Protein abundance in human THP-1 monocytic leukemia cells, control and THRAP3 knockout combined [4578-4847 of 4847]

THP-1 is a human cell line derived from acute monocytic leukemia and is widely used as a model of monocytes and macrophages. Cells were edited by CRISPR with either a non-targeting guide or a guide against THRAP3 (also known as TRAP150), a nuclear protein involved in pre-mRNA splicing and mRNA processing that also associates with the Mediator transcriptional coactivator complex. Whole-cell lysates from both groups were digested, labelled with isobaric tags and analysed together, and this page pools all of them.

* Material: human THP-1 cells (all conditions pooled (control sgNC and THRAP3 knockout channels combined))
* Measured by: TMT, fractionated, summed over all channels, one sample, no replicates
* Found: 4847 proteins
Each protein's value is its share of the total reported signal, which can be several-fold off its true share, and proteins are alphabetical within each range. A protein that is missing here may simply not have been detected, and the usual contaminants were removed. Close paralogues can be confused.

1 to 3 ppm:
A0A140VJW8 (Testicular tissue protein Li 195); A0A384MR25 (Epididymis secretory sperm binding protein); A0A5F9ZHQ7 (Uncharacterized protein); A8K291 (cDNA FLJ77924, highly similar to Homo sapiens GLI-Kruppel family member HKR3, mRNA); A8K4N2 (DNA topoisomerase); A8K4T3 (Protein zwilch); A8K545 (Rab proteins geranylgeranyltransferase component A); A8K7F7 (cDNA FLJ76913, highly similar to Homo sapiens F-box protein 7 (FBXO7), mRNA); A8K8N3 (cDNA FLJ78740, highly similar to Homo sapiens sperm associated antigen 5 (SPAG5), mRNA); A8K948 (cDNA FLJ78298); A8KA33 (cDNA FLJ76690, highly similar to Homo sapiens neuronal protein isoform a mRNA); ACAD10 (Acyl-CoA dehydrogenase family member 10) [Q6JQN1]; ANKRD28 (Ankyrin repeat domain 28, isoform CRA_c) [A0A024R2I9]; ANKZF1 (Ankyrin repeat and zinc finger peptidyl tRNA hydrolase 1) [B8ZZS4]; APTX (Aprataxin) [Q7Z2E3]; ARHGAP26 (Rho GTPase-activating protein 26) [A0A2R8YGB3]; ARHGEF10 (Rho guanine nucleotide exchange factor 10) [H0YAN8]; ARHGEF18 (Rho/Rac guanine nucleotide exchange factor 18) [A0A804CAZ4].
ARK2N (Protein ARK2N) [Q96B23]; ARMH3 (Armadillo-like helical domain-containing protein 3) [Q5T2E6]; ATP8B4 (Phospholipid-transporting ATPase) [H0YMP8]; ATPAF1 (ATP synthase mitochondrial F1 complex assembly factor 1) [H0YEW4]; B2R7R5 (cDNA, FLJ93570, highly similar to Homo sapiens phosphoribosyl pyrophosphate synthetase-associated protein 2 (PRPSAP2), mRNA); B2R7W7 (Cytochrome b5 reductase 4); B2RAT6 (Galactose-1-phosphate uridylyltransferase); B2RBJ7 (Trimethylguanosine synthase); B2RDU2 (Non-structural maintenance of chromosomes element 1 homolog); B3KMH8 (Autophagy protein 5); B3KNB0 (CCR4-NOT transcription complex subunit 11); B3KNH9 (cDNA FLJ14643 fis, clone NT2RP2001597, weakly similar to RYANODINE RECEPTOR, CARDIAC MUSCLE); B3KP18 (cDNA FLJ30946 fis, clone FEBRA2007622, highly similar to RAD50-interacting protein 1); B4DE59 (cDNA FLJ60424, highly similar to Junction plakoglobin); B4DEQ7 (cDNA FLJ50003, highly similar to Homo sapiens leucine-rich repeats and calponin homology (CH) domain containing 3 (LRCH3), mRNA); B4DI01 (cDNA FLJ53994, highly similar to CDK5 regulatory subunit-associated protein 1); B4DJK9 (Perilipin); B4DM92 (cDNA FLJ54910, highly similar to Sentrin-specific protease 7).
B4DST5 (cDNA FLJ58078, highly similar to Tyrosine-protein phosphatase non-receptortype 23); B4E223 (cDNA FLJ52075, moderately similar to Mus musculus SPT2, Suppressor of Ty, domain containing 1, mRNA); B4E2X3 (eEF1A lysine and N-terminal methyltransferase); B7Z3T9 (cDNA FLJ53345, highly similar to Leucine-zipper-like transcriptional regulator1); B7Z4E8 (Carbohydrate sulfotransferase); B7Z4Q0 (cDNA FLJ55728, highly similar to ADP-ribosylation factor GTPase-activating protein 3); B7Z5N6 (RNA helicase); B7ZAT4 (Protein O-linked-mannose beta-1,2-N-acetylglucosaminyltransferase); BAD (BCL2-antagonist of cell death, isoform CRA_c) [A0A024R562]; BCL11A (BAF chromatin remodeling complex subunit BCL11A) [A0A2U3TZJ5]; BICD2 (Protein bicaudal D homolog 2) [Q8TD16]; BICRA (BRD4-interacting chromatin-remodeling complex-associated protein) [A0A087WWH3]; BNIP1 (Vesicle transport protein SEC20) [Q12981]; C9orf88 (Chromosome 9 open reading frame 88, isoform CRA_a) [A0A024R872]; CAMSAP1 (Calmodulin-regulated spectrin-associated protein 1) [Q5T5Y3]; CCNYL1 (Cyclin-Y-like protein 1) [Q8N7R7]; CENPI (Centromere protein I) [A0A8C8KX99]; CEP76 (Centrosomal protein of 76 kDa) [Q8TAP6].
CHD5 (Chromodomain-helicase-DNA-binding protein 5) [Q8TDI0]; CHD7 (DNA helicase) [A0A024R7V7]; CHD9 (Chromodomain-helicase-DNA-binding protein 9) [Q3L8U1]; COMMD1 (COMM domain-containing protein 1) [Q8N668]; COQ3 (Ubiquinone biosynthesis O-methyltransferase, mitochondrial) [Q9NZJ6]; CRK (V-crk sarcoma virus CT10 oncogene-like protein isoform 1) [A0A0S2Z3Q4]; CTNNB1 (Catenin beta 1) [A0A2R8Y7Z0]; DCAF12 (DDB1 and CUL4 associated factor 12) [X6RL26]; DCAKD (Dephospho-CoA kinase domain-containing protein) [Q8WVC6]; DCUN1D1 (DCN1-like protein 1) [Q96GG9]; DDHD2 (Triacylglycerol hydrolase DDHD2) [O94830]; DDI2 (Protein DDI1 homolog 2) [Q5TDH0]; DGKA (Diacylglycerol kinase) [G3V4E1]; DKFZp313K2110 (Uncharacterized protein DKFZp313K2110) [Q69YS0]; DKFZp781N0293 (Serine/threonine-protein kinase Sgk3) [Q5H9Q5]; DNAJC16 (DnaJ (Hsp40) homolog, subfamily C, member 16, isoform CRA_a) [A0A9K3Y6Y6]; DTD1 (D-aminoacyl-tRNA deacylase 1) [Q8TEA8]; DUSP12 (Dual specificity protein phosphatase 12) [Q9UNI6].
DUSP23 (Dual specificity protein phosphatase 23) [Q9BVJ7]; E5KSY5 (Mitochondrial twinkle protein); EEF1AKMT2 (EEF1A lysine methyltransferase 2) [Q5JPI9]; EIF4ENIF1 (Eukaryotic translation initiation factor 4E nuclear import factor 1, isoform CRA_a) [A0A024R1K0]; ENGASE (Cytosolic endo-beta-N-acetylglucosaminidase) [Q8NFI3]; EPHA7 (Ephrin type-A receptor 7) [Q15375]; ERG28 (Ergosterol biosynthetic protein 28 homolog) [Q9UKR5]; FER (Tyrosine-protein kinase Fer) [P16591]; FLJ10803 (Cytochrome c oxidase assembly factor 1 homolog) [A0A024RA60]; FOCAD (Focadhesin) [Q5VW36]; FOXP2 (Forkhead box P2) [A0A0U1RQR8]; FXR2 (FMR1 autosomal homolog 2) [A0A994J7P9]; GALK2 (Galactokinase 2) [B7ZAX5]; GGCX (Vitamin K-dependent gamma-carboxylase) [A7YA96]; GINS3 (DNA replication complex GINS protein PSF3) [A0A0S2Z5L0]; GIPC1 (GIPC PDZ domain containing family, member 1, isoform CRA_b) [A0A024R7I1]; GLTSCR2 (Ribosome biogenesis protein NOP53) [Q96CS0]; GPC3 (Glypican 3) [H0Y3U6].
GPN3 (GPN-loop GTPase 3) [Q9UHW5]; HDAC9 (histone deacetylase) [B7Z3P7]; HEL-S-277 (dimethylargininase) [V9HW53]; IFT27 (Intraflagellar transport protein 27 homolog) [Q9BW83]; IMPA2 (Inositol monophosphatase 2) [O14732]; KANK2 (KN motif and ankyrin repeat domain-containing protein 2) [Q63ZY3]; KMT5B ([histone H4]-N-methyl-L-lysine20 N-methyltransferase KMT5B) [C9J6S5]; LAMC1 (Laminin subunit gamma-1) [P11047]; LDLR (Low density lipoprotein receptor) [A0A0E3MS57]; LOC93343 (Multivesicular body subunit 12A) [A0A024R7L6]; LRRC58 (Leucine-rich repeat-containing protein 58) [Q96CX6]; LTN1 (E3 ubiquitin-protein ligase listerin) [O94822]; MAD2L1BP (MAD2L1-binding protein) [Q15013]; MED13L (Mediator of RNA polymerase II transcription subunit 13) [A0A3B3IRX3]; MED8 (Mediator of RNA polymerase II transcription subunit 8) [Q96G25]; MGRN1 (E3 ubiquitin-protein ligase) [B4DR12]; MITD1 (Microtubule interacting and trafficking domain containing 1) [B8ZZL5]; MLLT6 (Protein AF-17) [P55198].
MLST8 (Target of rapamycin complex subunit LST8) [Q9BVC4]; MON1B (Vacuolar fusion protein MON1 homolog) [E7EW32]; MON2 (Protein MON2 homolog) [B7ZM73]; MRPS33 (MRPS33 protein) [Q3KRB4]; MTMR10 (Myotubularin related protein 10 isoform C) [X5D963]; MTMR6 (Phosphatidylinositol-3,5-bisphosphate 3-phosphatase MTMR6) [Q9Y217]; MUL1 (Mitochondrial ubiquitin ligase activator of NFKB 1) [Q969V5]; NAA16 (N-alpha-acetyltransferase 16, NatA auxiliary subunit) [Q6N069]; NCOA6 (Nuclear receptor coactivator 6) [Q14686]; NDUFAF4 (NADH dehydrogenase [ubiquinone] 1 alpha subcomplex assembly factor 4) [Q9P032]; NDUFAF7 (Protein arginine methyltransferase NDUFAF7) [C9J236]; NEDD4 (E3 ubiquitin-protein ligase NEDD4) [P46934]; NF1 (Neurofibromin 1) [A0A8Q3WL04]; NFATC2IP (NFATC2-interacting protein) [Q8NCF5]; NMNAT1 (Nicotinamide-nucleotide adenylyltransferase) [A0A024R4E1]; NRROS (Transforming growth factor beta activator LRRC33) [Q86YC3]; NSMCE3 (Non-structural maintenance of chromosomes element 3 homolog) [Q96MG7]; NTPCR (Chromosome 1 open reading frame 57, isoform CRA_a) [Q5TDF0].
NUB1 (NEDD8 ultimate buster 1) [Q9Y5A7]; PAN2 (PAN2-PAN3 deadenylation complex catalytic subunit PAN2) [Q504Q3]; PGGT1B (Geranylgeranyl transferase type-1 subunit beta) [P53609]; PIP4K2B (Phosphatidylinositol 5-phosphate 4-kinase type-2 beta) [P78356]; PIPOX (sarcosine oxidasee (formaldehyde-forming)) [Q6IAJ9]; PITHD1 (PITH domain-containing protein 1) [Q9GZP4]; PNPLA2 (Patatin-like phospholipase domain containing 2) [G4WMG7]; POFUT2 (GDP-fucose protein O-fucosyltransferase 2) [A0A0C4DGX7]; POMP (Proteasome maturation protein) [Q9Y244]; PPFIA1 (Liprin-alpha-1) [Q13136]; PPP6R2 (Serine/threonine-protein phosphatase 6 regulatory subunit 2) [O75170]; PSD4 (PH and SEC7 domain-containing protein 4) [Q8NDX1]; PUDP (Pseudouridine-5'-phosphatase) [Q08623]; PXN (Paxillin) [F5GZ78]; Q7L7W2 (Serine/threonine-protein phosphatase 2A 56 kDa regulatory subunit); Q9HBL9 (Lipase); RAB7B (Ras-related protein Rab-7b) [Q96AH8]; RAD17 (Cell cycle checkpoint protein RAD17) [A0A0G2JPT5].
RAI1 (Retinoic acid-induced protein 1) [Q7Z5J4]; RAPGEF6 (HCG1981012, isoform CRA_b) [B2RTU6]; RBKS (Ribokinase) [Q9H477]; RBL1 (Retinoblastoma-like protein 1) [P28749]; RESF1 (Retroelement silencing factor 1) [Q9HCM1]; RFX2 (DNA-binding protein RFX2) [P48378]; RGS10 (Regulator of G-protein signaling 10) [O43665]; RNF149 (Ring finger protein 149) [F8WCD0]; RNF220 (Ring finger protein 220) [Q5TDE7]; RNGTT (mRNA-capping enzyme) [O60942]; RPP40 (Ribonuclease P protein subunit p40) [O75818]; S100A8 (Protein S100-A8) [P05109]; SCAP (SREBF chaperone) [D6RA39]; SCAP2 (Src family associated phosphoprotein 2, isoform CRA_c) [B7Z5R3]; SEC11C (Signal peptidase complex catalytic subunit SEC11) [K7EJQ7]; SEC23A (Protein transport protein SEC23) [F5H365]; SELENBP1 (Methanethiol oxidase) [Q13228]; SENP1 (Sentrin-specific protease 1) [Q9P0U3].
SETD1B (Histone-lysine N-methyltransferase SETD1B) [Q9UPS6]; SLC12A7 (Solute carrier family 12 member 7) [A0A0U1RR18]; SLC19A1 (Reduced folate transporter) [P41440]; SLC4A7 (Anion exchange protein) [B5M450]; SMYD3 (Histone-lysine N-methyltransferase SMYD3) [Q9H7B4]; SNRNP48 (U11/U12 small nuclear ribonucleoprotein 48 kDa protein) [Q6IEG0]; SNX13 (Sorting nexin 13, isoform CRA_c) [A0A024RA48]; SNX14 (Sorting nexin 14) [A0A804HIX9]; SP2 (Transcription factor Sp2) [Q02086]; SPDL1 (Protein Spindly) [Q96EA4]; STIM2 (Stromal interaction molecule 2) [H0Y860]; SZT2 (KICSTOR complex protein SZT2) [Q5T011]; TAF10 (Transcription initiation factor TFIID subunit 10) [Q12962]; TAF6L (TAF6-like RNA polymerase II, p300/CBP-associated factor (PCAF)-associated factor, 65kDa, isoform CRA_a) [A0A024R5A7]; TAMM41 (Phosphatidate cytidylyltransferase, mitochondrial) [Q96BW9]; TASL (TLR adapter interacting with SLC15A4 on the lysosome) [Q9HAI6]; TBC1D1 (TBC1 domain family member 1) [Q86TI0]; TDP2 (Tyrosyl-DNA phosphodiesterase 2) [O95551].
TLE3 (TLE family member 3, transcriptional corepressor) [H0YKT5]; TMEM161B (Transmembrane protein 161B) [B7Z6A5]; TMOD1 (Tropomodulin-1) [P28289]; TNRC6B (Trinucleotide repeat containing adaptor 6B) [H0Y720]; TOP3A (DNA topoisomerase 3-alpha) [Q13472]; TPM3 (Tropomyosin 3) [J3KN67]; TPMT (Thiopurine S-methyltransferase) [Q9BS45]; TPST2 (Protein-tyrosine sulfotransferase 2) [O60704]; TRAPPC1 (Trafficking protein particle complex subunit) [I3L3S0]; TRAPPC10 (Trafficking protein particle complex subunit 10) [P48553]; TRHDE (Thyrotropin-releasing hormone-degrading ectoenzyme) [Q9UKU6]; TRIM13 (E3 ubiquitin-protein ligase TRIM13) [O60858]; TRIP4 (Thyroid hormone receptor interactor 4) [H0YL91]; TSEN34 (tRNA-intron lyase) [A0A0G2JNK5]; UBE2S (Ubiquitin-conjugating enzyme E2 S) [Q16763]; UBR3 (E3 ubiquitin-protein ligase UBR3) [Q6ZT12]; ULBP2 (UL16-binding protein 2) [Q9BZM5]; UQCC2 (Ubiquinol-cytochrome-c reductase complex assembly factor 2) [V5IRT4].
URCC5 (URCC5) [B1Q2B0]; UTP25 (U3 small nucleolar RNA-associated protein 25 homolog) [Q68CQ4]; UTY ([histone H3]-trimethyl-L-lysine(27) demethylase) [F4MH46]; VAMP3 (Vesicle-associated membrane protein 3) [Q15836]; WASHC1 (WASH complex subunit 1) [A8K0Z3]; WASPIP (Wiskott-Aldrich syndrome protein interacting protein, isoform CRA_a) [D3DPE6]; ZBTB43 (Zinc finger and BTB domain containing 43) [Q5JU97]; ZC3H7B (Zinc finger CCCH domain-containing protein 7B) [Q9UGR2]; ZCCHC7 (Zinc finger CCHC domain-containing protein 7) [Q8N3Z6]; ZNF189 (ZNF189 protein) [B7ZLK9]; ZNF438 (Zinc finger protein 438) [Q7Z4V0]; ZNHIT6 (Box C/D snoRNA protein 1) [Q9NWK9].

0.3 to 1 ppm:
A0A2R8Y600 (COMM domain-containing protein); A0A384NQ05 (Epididymis secretory sperm binding protein); A0A384P5U7 (Epididymis secretory sperm binding protein); A8K6U2 (cDNA FLJ78675, highly similar to Homo sapiens stroma HMG-box containing protein (HBP2) mRNA); ADAMTS2 (ADAM metallopeptidase with thrombospondin type 1 motif 2) [A0A8V8TMU7]; AKT1S1 (AKT1 substrate 1 (Proline-rich), isoform CRA_a) [A0A024QZF6]; ANKRD11 (Ankyrin repeat domain containing 11) [A0A2R8Y438]; ANKRD17 (Ankyrin repeat domain-containing protein 17) [O75179]; APOBEC3F (Apolipoprotein B editing enzyme catalytic polypeptide-like 3F) [M4VR43]; B2R9C5 (cDNA, FLJ94330); B4DTX4 (cDNA FLJ59756, highly similar to Ras GTPase-activating protein 1); B4E3H1 (cDNA FLJ53284, highly similar to Supervillin); B4E3Q1 (cDNA FLJ61580, highly similar to Calsyntenin-1); B7Z1P9 (Multivesicular body subunit 12B); B7Z6S0 (cDNA FLJ51322, highly similar to Phosducin-like protein 3); CKAP2L (Cytoskeleton-associated protein 2-like) [Q8IYA6]; CLEC16A (Protein CLEC16A) [Q2KHT3]; DAB2 (Disabled homolog 2) [P98082]; derp12 (DERP12 (Dermal papilla derived protein 12)) [Q8TE01]; DHX58 (DExH-box helicase 58) [C9JG98]; ENTPD5 (Ectonucleoside triphosphate diphosphohydrolase 5, isoform CRA_d) [A0A024R6D3]; ERN1 (Serine/threonine-protein kinase/endoribonuclease IRE1) [O75460]; FAM83H (Family with sequence similarity 83 member H) [A0A494C1T9]; FAT1 (Protocadherin Fat 1) [Q14517]; FLJ11193 (Uncharacterized protein) [A0A024RE20]; GIGYF1 (GRB10-interacting GYF protein 1) [O75420]; GLCE (D-glucuronyl C5-epimerase) [O94923].
hCG_36935 (HCG36935, isoform CRA_b) [A0A024R087]; HEL-9 (Epididymis luminal protein 9) [V9HVX6]; HMGXB4 (HMGXB4 protein) [Q2M3X1]; IRF2 (Interferon regulatory factor 2) [P14316]; ITFG1 (T-cell immunomodulatory protein) [Q8TB96]; MACO1 (Macoilin) [Q8N5G2]; MADD (MAP kinase-activating death domain protein) [A0A0A0MRB5]; MAP3K1 (Mitogen-activated protein kinase kinase kinase 1) [Q13233]; MAPK3 (Mitogen-activated protein kinase) [E9PQW4]; MGST1 (glutathione transferase) [A0A024RAX2]; NUBP2 (Cytosolic Fe-S cluster assembly factor NUBP2) [Q9Y5Y2]; NXN (Nucleoredoxin) [Q6DKJ4]; PIK3CB (Phosphatidylinositol-4,5-bisphosphate 3-kinase catalytic subunit beta) [H7C527]; PLOD2 (procollagen-lysine 5-dioxygenase) [E7ETU9]; PPP1R21 (Protein phosphatase 1 regulatory subunit 21) [Q6ZMI0]; PSMC3IP (PSMC3 interacting protein) [K7ERB6]; Q53FU0 (Carbohydrate sulfotransferase); Q6ZNF7 (cDNA FLJ16146 fis, clone BRAMY2040159, highly similar to Homo sapiens MRIP-1 mRNA); RIPK1 (Receptor-interacting serine/threonine-protein kinase 1) [Q13546]; SLC36A4 (Solute carrier family 36 member 4) [E9PN09]; SMG8 (Nonsense-mediated mRNA decay factor SMG8) [Q8ND04]; STXBP5 (Syntaxin binding protein 5 (Tomosyn)) [Q14DD4]; TAF1C (TATA box-binding protein-associated factor RNA polymerase I subunit C) [Q15572]; THSD7A (Thrombospondin type-1 domain-containing protein 7A) [Q9UPZ6]; TMEM161A (Transmembrane protein 161A) [K7EQ34]; TSPAN15 (Tetraspanin-15) [O95858]; UAP1 (UDP-N-acetylhexosamine pyrophosphorylase) [Q16222].
ZFC3H1 (Zinc finger C3H1 domain-containing protein) [O60293].

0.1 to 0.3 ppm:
BLOC1S2 (Biogenesis of lysosome-related organelles complex 1 subunit 2) [Q6QNY1]; IRAK1 (Interleukin 1 receptor associated kinase 1) [H7C224]; MTP18 (Mitochondrial fission process protein 1) [A0A024R1E4].

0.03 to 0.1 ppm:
SPG11 (Spatacsin) [C4B7M4]; ZHX2 (Zinc fingers and homeoboxes protein 2) [Q9Y6X8].